## Proteins co-purifying with Protein A-tagged Mic60 from Saccharomyces cerevisiae mitochondria, compared with an untagged wild-type control

Mic60 is the core subunit of MICOS, the mitochondrial contact site and cristae organizing system, which holds crista junctions together in the inner membrane. Mitochondria were isolated from yeast expressing Mic60 fused to a Protein A tag, and the tagged protein was purified with its binding partners. A parallel purification from untagged wild-type mitochondria marks proteins that stick to the beads regardless of the bait.

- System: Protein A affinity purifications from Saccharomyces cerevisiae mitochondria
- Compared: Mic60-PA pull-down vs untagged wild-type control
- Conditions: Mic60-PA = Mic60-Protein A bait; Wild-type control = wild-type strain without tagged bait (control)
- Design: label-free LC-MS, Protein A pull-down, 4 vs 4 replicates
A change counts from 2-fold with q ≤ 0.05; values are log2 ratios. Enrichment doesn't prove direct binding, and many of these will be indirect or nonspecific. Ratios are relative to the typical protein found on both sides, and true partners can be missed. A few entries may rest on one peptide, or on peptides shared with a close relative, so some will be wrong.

Of 413 proteins compared, 117 were enriched.

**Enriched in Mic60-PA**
- MIC27 [+8.1, 4/4 agree, q=5e-09]
- MIC10 [+6.8, 4/4 agree, q=2e-05]
- NDE1 [+6.6, 4/4 agree, q=8e-08]
- CBP4 [+6.0, 4/4 agree, q=8e-05]
- MIC60 [+6.0, 4/4 agree, q=8e-08]
- TOM22 [+6.0, 4/4 agree, q=4e-07]
- AIM5 [+6.0, 4/4 agree, q=5e-05]
- COX20 [+5.7, 4/4 agree, q=0.0003]
- MCP2 [+5.4, 4/4 agree, q=2e-05]
- SDH3 [+5.1, 4/4 agree, q=8e-06]
- PET9 [+5.1, 4/4 agree, q=4e-06]
- SCO1 [+5.1, 4/4 agree, q=6e-06]
- MRX3 [+4.9, 4/4 agree, q=9e-05]
- YHM2 [+4.7, 4/4 agree, q=7e-06]
- NDE2 [+4.7, 4/4 agree, q=0.0004]
- TIM50 [+4.6, 4/4 agree, q=0.006]
- TOM5 [+4.5, 4/4 agree, q=0.003]
- MIC19 [+4.4, 4/4 agree, q=0.0006]
- COX9 [+4.4, 4/4 agree, q=0.0004]
- MIR1 [+4.4, 4/4 agree, q=2e-05]
- SFC1 [+4.3, 4/4 agree, q=1e-05]
- MIC26 [+4.3, 4/4 agree, q=3e-05]
- AIM24 [+4.2, 4/4 agree, q=2e-05]
- HFD1 [+4.2, 4/4 agree, q=0.0001]
- DLD1 [+4.1, 4/4 agree, q=5e-06]
- COX14 [+4.1, 4/4 agree, q=0.0002]
- NDI1 [+4.1, 4/4 agree, q=3e-06]
- DIC1 [+4.0, 4/4 agree, q=6e-05]
- TOM40 [+3.9, 4/4 agree, q=7e-06]
- MGR1 [+3.9, 4/4 agree, q=4e-05]
- IMP2 [+3.9, 4/4 agree, q=2e-05]
- FMP10 [+3.9, 4/4 agree, q=7e-07]
- ATG44 [+3.8, 4/4 agree, q=3e-05]
- FMP25 [+3.8, 4/4 agree, q=0.0003]
- FSF1 [+3.7, 4/4 agree, q=3e-05]
- CYT1 [+3.7, 4/4 agree, q=1e-05]
- XDJ1 [+3.5, 4/4 agree, q=0.0001]
- ILV5 [+3.5, 4/4 agree, q=5e-05]
- NUC1 [+3.5, 4/4 agree, q=0.0001]
- OMS1 [+3.5, 4/4 agree, q=0.01]
- COX4 [+3.4, 4/4 agree, q=2e-05]
- GGC1 [+3.3, 4/4 agree, q=0.0008]
- PSD1 [+3.3, 4/4 agree, q=0.0003]
- AIM39 [+3.3, 4/4 agree, q=0.001]
- MGR2 [+3.2, 4/4 agree, q=0.0007]
- COX2 [+3.2, 4/4 agree, q=5e-05]
- COX1 [+3.2, 4/4 agree, q=1e-05]
- YME1 [+3.1, 4/4 agree, q=4e-06]
- OAC1 [+3.1, 4/4 agree, q=0.0004]
- CYT2 [+3.0, 4/4 agree, q=0.0001]
- QCR10 [+3.0, 4/4 agree, q=0.0007]
- TIM21 [+2.9, 4/4 agree, q=0.0002]
- COX5A [+2.9, 4/4 agree, q=0.0004]
- QCR7 [+2.9, 4/4 agree, q=0.003]
- RIP1 [+2.8, 4/4 agree, q=2e-05]
- IDH2 [+2.8, 4/4 agree, q=2e-05]
- COA1 [+2.8, 4/4 agree, q=0.0005]
- YIL077C [+2.8, 4/4 agree, q=0.02]
- SDH1 [+2.7, 4/4 agree, q=2e-05]
- AIM46 [+2.6, 4/4 agree, q=0.002]
- TIM44 [+2.6, 4/4 agree, q=0.004]
- FMP33 [+2.6, 4/4 agree, q=0.0002]
- MRPL3 [+2.5, 4/4 agree, q=0.0002]
- TES1 [+2.5, 4/4 agree, q=0.001]
- MRP20 [+2.5, 4/4 agree, q=0.0002]
- SCO2 [+2.4, 4/4 agree, q=0.03]
- SDH2 [+2.4, 4/4 agree, q=0.0001]
- SHY1 [+2.3, 4/4 agree, q=0.0009]
- YME2 [+2.3, 4/4 agree, q=0.004]
- MRPL7 [+2.2, 4/4 agree, q=0.002]
- QCR8 [+2.2, 4/4 agree, q=0.02]
- MHR1 [+2.2, 4/4 agree, q=0.007]
- ACH1 [+2.2, 4/4 agree, q=0.001]
- MSS51 [+2.2, 4/4 agree, q=0.001]
- COX13 [+2.1, 4/4 agree, q=0.002]
- YPR010C-A [+2.1, 4/4 agree, q=0.01]
- COX6 [+2.1, 4/4 agree, q=0.04]
- ATP20 [+2.0, 4/4 agree, q=0.004]
- PHB2 [+2.0, 4/4 agree, q=0.002]
- ACO1 [+1.9, 4/4 agree, q=8e-05]
- MRPL13 [+1.9, 4/4 agree, q=0.002]
- MRPL25 [+1.9, 4/4 agree, q=0.02]
- CIR2 [+1.8, 4/4 agree, q=0.005]
- TIM54 [+1.8, 4/4 agree, q=0.01]
- YHB1 [+1.8, 4/4 agree, q=0.01]
- COX15 [+1.7, 4/4 agree, q=0.001]
- ALD5 [+1.7, 4/4 agree, q=0.003]
- LSC1 [+1.7, 4/4 agree, q=0.003]
- MIA40 [+1.7, 4/4 agree, q=0.005]
- ATP18 [+1.6, 4/4 agree, q=0.01]
- MRH1 [+1.6, 4/4 agree, q=0.008]
- PHB1 [+1.5, 4/4 agree, q=0.0006]
- COR1 [+1.5, 4/4 agree, q=0.0004]
- MMF1 [+1.5, 4/4 agree, q=0.03]
- ATP7 [+1.5, 4/4 agree, q=0.01]
- MRX9 [+1.5, 4/4 agree, q=0.01]
- MRPL33 [+1.5, 4/4 agree, q=0.04]
- EHT1 [+1.4, 4/4 agree, q=0.02]
- AFG3 [+1.4, 4/4 agree, q=0.004]
- MGM1 [+1.4, 4/4 agree, q=0.02]
- ATP4 [+1.3, 4/4 agree, q=0.008]
- COX11 [+1.3, 4/4 agree, q=0.03]
- NFS1 [+1.3, 4/4 agree, q=0.03]
- SEC4 [+1.2, 4/4 agree, q=0.04]
- ATP1 [+1.2, 4/4 agree, q=0.002]
- PAM18 [+1.1, 4/4 agree, q=0.02]
- CBP3 [+1.1, 4/4 agree, q=0.003]
- ATP17 [+1.1, 4/4 agree, q=0.03]
- RPL4A [+1.1, 4/4 agree, q=0.04]

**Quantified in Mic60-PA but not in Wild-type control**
- SDH4 [4/4 replicates]
- PAM17 [4/4 replicates]
- NAT2 [4/4 replicates]
- MPC1 [4/4 replicates]
- INA17 [4/4 replicates]
- TIM17 [4/4 replicates]
- YDR381C-A [4/4 replicates]
- TIM22 [4/4 replicates]

The other MICOS subunits (MIC10, MIC12, MIC19, MIC26, MIC27) are strongly enriched with the bait, as are outer-membrane TOM complex subunits and several cytochrome c oxidase assembly factors and subunits, including COX20, SCO1, COX14, COX4 and COX9. Abundant inner-membrane carriers such as the ADP/ATP carrier and the phosphate carrier also rise. Membrane proteins often co-purify in detergent extracts, so enrichment over the untagged control alone does not prove direct binding.